Mus musculus Mybbp1a – Myb-binding protein 1A [Q7TPV4] (entries 1 to 200 of 601)

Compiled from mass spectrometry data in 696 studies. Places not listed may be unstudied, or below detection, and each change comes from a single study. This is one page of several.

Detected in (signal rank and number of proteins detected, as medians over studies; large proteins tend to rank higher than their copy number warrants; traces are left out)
KP-1 cells [rank 14 of 3600 (1 study)]
ML-1 cells [rank 28 of 7000 (1 study)]
gastruloids [rank 25 of 5000 (1 study)]
KPK cells [rank 23 of 3700 (1 study)]
LLC cells [rank 34 of 5500 (1 study)]
Th2 cells [rank 45 of 7200 (2 studies, 40 to 50)]
activated B cells [rank 47 of 7800 (2 studies, 41 to 53)]
muscle satellite cells [rank 28 of 2700 (1 study)]
B16-F10 cells [rank 60 of 7400 (1 study)]
LM3 cells [rank 59 of 5800 (1 study)]
lymph node T cells [rank 72 of 7000 (1 study)]
fibroblasts [rank 71 of 6400 (2 studies, 34 to 110)]
blood progenitor cells [rank 81 of 8300 (1 study)]
Ba/F3 cells [rank 64 of 4900 (3 studies, 38 to 89)]
N9 microglia [rank 74 of 6300 (1 study)]
NSC-34 cells [rank 82 of 6300 (1 study)]
spermatogonia [rank 80 of 5900 (2 studies, 59 to 100)]
E0771 cells [rank 88 of 6000 (1 study)]
kidney medullary cells [rank 79 of 4200 (1 study)]
MH22a cells [rank 97 of 6300 (1 study)]
embryo head [rank 110 of 7400 (1 study)]
B16 cells [rank 100 of 5600 (1 study)]
activated CD4+ T cells [rank 93 of 4600 (2 studies, 92 to 94)]
cytotoxic T cells [rank 110 of 6600 (5 studies, 110 to 180)]
spinal cord neural stem cells [rank 100 of 5400 (1 study)]
Th17 cells [rank 100 of 4600 (2 studies)]
naive CD8+ T cells [rank 100 of 4700 (2 studies, 96 to 110)]
T-cell blasts [rank 98 of 4100 (1 study)]
Y1 cells [rank 89 of 3400 (1 study)]
embryo [rank 120 of 5700 (1 study)]
CLU177 cells [rank 100 of 4100 (1 study)]
granulosa cells [rank 94 of 3200 (1 study)]
head [rank 130 of 5800 (1 study)]
CT26 cells [rank 77 of 2100 (1 study)]
anterior presomitic mesoderm [rank 150 of 7500 (1 study)]
Pfa1 cells [rank 120 of 4100 (1 study)]
embryonic stem cells [rank 130 of 4900 (26 studies, middle half 42 to 200)]
colon epithelium (Mus musculus with Citrobacter rodentium) [rank 140 of 6300 (1 study)]
somites [rank 160 of 7500 (1 study)]
CGR8 cells [rank 150 of 6000 (1 study)]
retinal progenitor cells [rank 140 of 4700 (1 study)]
IMG microglial cells [rank 180 of 7700 (2 studies, 120 to 230)]
posterior presomitic mesoderm [rank 170 of 7400 (1 study)]
TtT/GF cells [rank 91 of 2000 (1 study)]
MutuDC cells [rank 160 of 6400 (1 study)]
preCFU-E bone marrow progenitors [rank 140 of 4400 (1 study)]
AML cells [rank 160 of 5600 (1 study)]
B cells [rank 170 of 6000 (3 studies, 51 to 300)]
Hoxb8-FL cells [rank 110 of 2600 (1 study)]
BMA3.1A7 cells [rank 170 of 5500 (1 study)]
BV-2 cells [rank 180 of 6000 (5 studies, 61 to 590)]
spleen B cells [rank 180 of 5900 (2 studies, 140 to 210)]
MEF cells [rank 170 of 5100 (1 study)]
CD8+ T cells [rank 200 of 6500 (15 studies, middle half 110 to 410)]
osteoclasts [rank 140 of 3400 (1 study)]
hepatoma cells [rank 230 of 8600 (1 study)]
NIH-3T3 cells [rank 170 of 4600 (8 studies, middle half 140 to 200)]
T cells [rank 180 of 5100 (4 studies, 74 to 260)]
spinal cord stem cell cultures [rank 180 of 4900 (1 study)]
mIMCD-3 cells [rank 180 of 5100 (2 studies, 100 to 260)]
Neuro-2a cells [rank 190 of 5200 (4 studies, 89 to 420)]
pancreatic cancer cells [rank 220 of 7100 (1 study)]
preMegE bone marrow progenitors [rank 170 of 4200 (1 study)]
cortical neurons (Mus musculus with West Nile virus) [rank 190 of 4800 (1 study)]
dendritic cells [rank 64 of 560 (1 study)]
lung adenocarcinoma cells [rank 210 of 5500 (1 study)]
primary myoblasts [rank 200 of 5000 (2 studies, 44 to 360)]
bone marrow pro/pre-B cells [rank 180 of 4200 (1 study)]
fetal liver HSPCs [rank 180 of 3800 (1 study)]
spermatocytes [rank 260 of 7000 (1 study)]
J774A.1 cells [rank 170 of 3200 (2 studies, 130 to 220)]
pluripotent stem cells [rank 260 of 7000 (1 study)]
lung tumor-derived cells [rank 130 of 1800 (1 study)]
RIL-175 cells [rank 140 of 1900 (1 study)]
3T3-L1 adipocytes [rank 180 of 3000 (1 study)]
intestinal organoids [rank 230 of 4600 (3 studies, 78 to 370)]
AML12 cells [rank 220 of 4100 (3 studies, 160 to 430)]
hepatocellular carcinoma tumor [rank 120 of 1100 (1 study)]
RAW264.7 cells (Mus musculus with Streptococcus suis) [rank 190 of 2800 (1 study)]
blastocyst [rank 230 of 4200 (5 studies, 90 to 930)]
EpH4 cells [rank 150 of 1800 (1 study)]
lineage-negative bone marrow cells [rank 240 of 4000 (1 study)]
activated splenocytes [rank 270 of 5000 (1 study)]
embryonic fibroblasts [rank 270 of 4800 (26 studies, middle half 190 to 370)]
Pfa1 embryonic fibroblasts [rank 170 of 1900 (1 study)]
immortalized bone marrow-derived macrophages [rank 260 of 4400 (5 studies, 120 to 800)]
Hoxb8 progenitor cells [rank 280 of 4800 (1 study)]
primary neurons [rank 390 of 9200 (1 study)]
neural stem cells [rank 240 of 3600 (4 studies, 150 to 350)]
bone marrow monocytes [rank 270 of 4100 (1 study)]
cardiac endothelial cells [rank 200 of 2100 (1 study)]
CD4+ T cells [rank 340 of 6100 (9 studies, middle half 270 to 370)]
peritoneal exudate cells [rank 310 of 4700 (1 study)]
skin fibroblasts [rank 340 of 5400 (1 study)]
RAW264.7 cells [rank 290 of 3800 (6 studies, 170 to 1200)]
bEnd.3 cells [rank 350 of 5300 (2 studies, 140 to 550)]
NCU10K cells [rank 290 of 3600 (1 study)]
immortalized macrophages [rank 280 of 3400 (2 studies, 110 to 460)]
iKras PDAC cells [rank 360 of 5100 (1 study)]
colon (Mus musculus with Citrobacter rodentium) [rank 360 of 4700 (1 study)]
PMJ2-R cells [rank 100 of 370 (1 study)]
leukemia stem cells [rank 420 of 6100 (2 studies, 200 to 630)]
hematopoietic progenitor cells [rank 440 of 6600 (1 study)]
thymus [rank 480 of 7900 (2 studies, 380 to 570)]
neocortex [rank 390 of 5100 (1 study)]
pancreatic epithelial cells [rank 410 of 5400 (1 study)]
naive CD4+ T cells [rank 330 of 3500 (4 studies, 77 to 460)]
cancer-associated fibroblasts [rank 430 of 5500 (1 study)]
tenocytes [rank 470 of 6200 (1 study)]
pericytes [rank 420 of 5000 (1 study)]
induced regulatory T cells [rank 380 of 3800 (1 study)]
back skin [rank 370 of 3600 (1 study)]
colon epithelial cells [rank 440 of 4700 (5 studies, 74 to 720)]
splenic CD4+ T cells [rank 270 of 1700 (1 study)]
cortical projection neurons [rank 240 of 1400 (1 study)]
LSK hematopoietic stem and progenitor cells [rank 250 of 1500 (1 study)]
glomeruli [rank 650 of 9700 (1 study)]
gastric epithelial cells [rank 440 of 4400 (1 study)]
natural killer cells [rank 450 of 4600 (2 studies, 320 to 590)]
neural progenitor cells [rank 330 of 2400 (3 studies, 150 to 660)]
proximal colon [rank 530 of 5900 (1 study)]
J774A.1 cells (Mus musculus with Mycobacterium smegmatis) [rank 140 of 430 (1 study)]
distal colon [rank 530 of 6000 (1 study)]
marginal zone B cells [rank 480 of 4900 (1 study)]
cortical astrocytes [rank 560 of 6500 (1 study)]
splenic marginal zone B cells [rank 490 of 4900 (1 study)]
muscle stem cells [rank 540 of 5900 (2 studies, 380 to 700)]
glomerular endothelial cells [rank 450 of 4000 (1 study)]
preosteoclasts [rank 530 of 5600 (1 study)]
forepaw [rank 430 of 3500 (1 study)]
C2C12 cells [rank 560 of 6100 (2 studies, 470 to 660)]
lung tumor [rank 510 of 5000 (2 studies, 200 to 830)]
small cell lung cancer cells [rank 550 of 5700 (1 study)]
Hepa 1-6 cells [rank 580 of 6100 (2 studies, 38 to 1100)]
pancreatic cancer organoids [rank 540 of 5100 (1 study)]
macrophages [rank 560 of 5500 (2 studies, 520 to 600)]
reprogrammed hepatocytes [rank 480 of 3800 (1 study)]
neuroblastoma tumor [rank 710 of 8200 (2 studies, 160 to 1300)]
spleen [rank 640 of 6600 (11 studies, middle half 360 to 760)]
alveolar macrophages [rank 500 of 4000 (1 study)]
liver endothelial cells [rank 510 of 4100 (1 study)]
cortical neurons [rank 580 of 5200 (8 studies, middle half 430 to 1200)]
lung fibroblasts [rank 690 of 7100 (1 study)]
MPC3 cells [rank 420 of 2500 (1 study)]
hematopoietic stem cells [rank 330 of 1500 (3 studies, 92 to 360)]
intestinal epithelial cells [rank 720 of 7300 (1 study)]
tail tendon [rank 410 of 2300 (1 study)]
bone marrow [rank 560 of 4400 (4 studies, 390 to 850)]
ovary [rank 710 of 6900 (2 studies, 370 to 1000)]
bone marrow inflammatory monocytes [rank 700 of 6700 (1 study)]
podocytes [rank 640 of 5500 (2 studies, 450 to 820)]
mammary tumor cells [rank 460 of 2800 (2 studies, 250 to 670)]
pancreas [rank 620 of 4800 (4 studies, 99 to 1200)]
spinal cord macrophages [rank 860 of 8400 (1 study)]
blood myeloid cells [rank 750 of 6000 (1 study)]
peritoneal mast cells [rank 690 of 4700 (1 study)]
paw skin [rank 860 of 6900 (2 studies, 760 to 950)]
bone marrow-derived macrophages [rank 680 of 4300 (12 studies, middle half 390 to 900)]
cardiomyocytes [rank 760 of 5500 (3 studies, 520 to 1200)]
forebrain [rank 900 of 7600 (1 study)]
blood basophils [rank 630 of 3700 (1 study)]
mesangial cells [rank 620 of 3500 (1 study)]
hepatocytes [rank 660 of 3900 (5 studies, 490 to 1300)]
activated T cells [rank 510 of 2300 (1 study)]
ileum [rank 430 of 1600 (3 studies, 370 to 690)]
pre-B cells [rank 600 of 3000 (2 studies, 100 to 1100)]
lymph node fibroblastic reticular cells [rank 570 of 2800 (1 study)]
MIN6 cells [rank 840 of 5600 (2 studies, 700 to 990)]
cardiac outflow tract [rank 890 of 6200 (1 study)]
embryonic cerebral cortex [rank 920 of 6200 (2 studies, 650 to 1200)]
intestinal crypts [rank 720 of 3800 (2 studies, 220 to 1200)]
mast cells [rank 960 of 6600 (1 study)]
jejunum [rank 810 of 4500 (4 studies, 750 to 1700)]
colon crypt stem cells [rank 480 of 1600 (1 study)]
Hoxb8-derived neutrophils [rank 770 of 3900 (1 study)]
forearm bone [rank 1000 of 6400 (1 study)]
pelvis [rank 1000 of 6100 (1 study)]
bone marrow-derived dendritic cells (Mus musculus with Murine coronavirus) [rank 680 of 2600 (1 study)]
intestinal crypt (Paneth cell-enriched) [rank 420 of 1000 (1 study)]
liver sinusoidal endothelial cells [rank 1100 of 6500 (1 study)]
diaphragm [rank 1100 of 6100 (1 study)]
cortical thymic epithelial cells [rank 750 of 2900 (1 study)]
femur [rank 1100 of 6200 (1 study)]
Paneth cells [rank 940 of 4600 (1 study)]
8-cell embryo [rank 880 of 3900 (2 studies, 510 to 1200)]
alveolar type 2 cells [rank 860 of 3700 (1 study)]
cortical cultures (Mus musculus with Human alphaherpesvirus 1) [rank 910 of 4100 (1 study)]
bone marrow stromal cells [rank 400 of 800 (1 study)]
small intestine epithelium [rank 940 of 4200 (2 studies, 870 to 1000)]
colon absorptive progenitor cells [rank 600 of 1600 (1 study)]
Paneth cells (Mus musculus with Salmonella enterica) [rank 1000 of 4600 (1 study)]
inhibitory forebrain neurons [rank 940 of 3800 (1 study)]
Hoxb8-derived macrophages [rank 1100 of 5100 (2 studies, 1100 to 1200)]
retina [rank 1100 of 4400 (13 studies, middle half 760 to 1500)]
morula [rank 650 of 1600 (3 studies, 400 to 1000)]
intestine [rank 1400 of 7600 (3 studies, 1200 to 2100)]
glomerulus [rank 1100 of 4200 (3 studies, 760 to 1100)]
kidney glomerulus [rank 1600 of 8800 (1 study)]
mixed forebrain culture [rank 970 of 3300 (1 study)]
kidney abscess (Mus musculus with Staphylococcus aureus) [rank 770 of 2100 (1 study)]